Bos taurus 3-ketoacyl-CoA thiolase, mitochondrial (ACAA2)

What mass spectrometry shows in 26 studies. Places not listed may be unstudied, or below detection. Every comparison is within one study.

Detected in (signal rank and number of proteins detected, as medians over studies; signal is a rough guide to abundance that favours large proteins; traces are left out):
- liver: rank 14 of 720 (1 study)
- kidney: rank 44 of 5200 (1 study)
- 4-6 cell embryo: rank 53 of 1600 (1 study)
- 8-12 cell embryo: rank 56 of 1600 (1 study)
- rumen wall: rank 44 of 560 (1 study)
- embryo: rank 81 of 1700 (1 study)
- oocytes: rank 76 of 840 (1 study)
- rumen epithelium: rank 160 of 3000 (1 study)
- blastocyst: rank 280 of 2200 (2 studies, 200 to 350)
- arcuate nucleus: rank 460 of 4300 (1 study)
- anterior pituitary: rank 450 of 3800 (1 study)
- sperm: rank 330 of 1700 (3 studies, 300 to 380)
- myoblasts: rank 640 of 4800 (1 study)
- granulosa cells: rank 600 of 4100 (1 study)
- testis: rank 650 of 4400 (1 study)
- MDBK cells: rank 560 of 3100 (1 study)
- MDBK cells (Bos taurus with Caprine alphaherpesvirus 1): rank 580 of 3100 (1 study)
- skeletal muscle: rank 320 of 940 (1 study)
- longissimus thoracis muscle: rank 270 of 600 (1 study)
- submandibular gland: rank 640 of 3100 (1 study)
- corpus luteum: rank 490 of 1700 (1 study)
- milk somatic cells: rank 560 of 1500 (1 study)
- endometrial epithelial cells: rank 680 of 1700 (1 study)
- cumulus cells: rank 1200 of 2100 (1 study)

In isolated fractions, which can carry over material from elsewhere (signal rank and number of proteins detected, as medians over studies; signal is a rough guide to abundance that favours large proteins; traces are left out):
- heart, mitochondria: rank 67 of 3500 (1 study)
- liver, membranes: rank 140 of 1000 (1 study)
- lens cortex, insoluble fraction: rank 300 of 1200 (1 study)

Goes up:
- corpus luteum of German Fleckvieh dairy cows; estrous cycle day 8-12 vs day 5-7: 2.8x (n=8)
- corpus luteum of German Fleckvieh dairy cows; pregnancy month >7 vs month 1-2: 2.6x (n=8)
- primary bovine myoblast lines derived from skeletal muscle and expanded in culture; conventional differentiation medium vs undifferentiated myoblasts in myoblast medium: 1.9x (n=2)

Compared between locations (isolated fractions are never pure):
- insoluble fraction of lens cortex fiber cells from bovine lenses; outer cortex region 1 vs outer cortex region 2: 3.3x lower (n=4)